## TRM11 tRNA (guanine(10)-N(2))-methyltransferase in Saccharomyces cerevisiae

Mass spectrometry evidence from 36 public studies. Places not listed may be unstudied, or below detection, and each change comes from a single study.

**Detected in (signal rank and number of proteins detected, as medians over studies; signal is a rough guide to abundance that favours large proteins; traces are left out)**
cultured cells	#1700 of 3600 (35 studies, middle half 1500 to 2000)

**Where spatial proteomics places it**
cytosol	yeast cells

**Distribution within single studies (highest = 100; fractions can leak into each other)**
fractions of cultured cells: cytosol 100, 3,000 g pellet 22, 24,000 g pellet 21, 12,000 g pellet 17, down to 1,000 g pellet 17

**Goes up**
2 h recovery vs YPE growth, wild type [Saccharomyces cerevisiae cells]: 1.6-fold (n=3)
desiccated and rehydrated soluble fraction vs total lysate [clarified lysate of Saccharomyces cerevisiae BY4742 cells from log-phase culture]: 1.6-fold (n=3)

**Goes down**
tunicamycin (4 h) vs untreated [wild-type Saccharomyces cerevisiae cells grown in SCD medium]: 2.1-fold (n=4)
tunicamycin (4 h) vs untreated, in rpn4 deletion cells [wild-type Saccharomyces cerevisiae cells grown in SCD medium]: 1.6-fold (n=4)
2 ug/ml tunicamycin (3 h) vs untreated [whole-cell homogenate of Saccharomyces cerevisiae (strain SSY122) cells grown in SCD medium]: 1.8-fold (n=3)
ethanol vs glucose as carbon source, wild type [Saccharomyces cerevisiae cells]: 2.2-fold (n=4)

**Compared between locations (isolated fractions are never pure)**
Rtn1-isolated ER membranes vs whole cell lysate [Saccharomyces cerevisiae cells expressing Rtn1 bait grown in SCD complete medium]: 11-fold lower (n=3)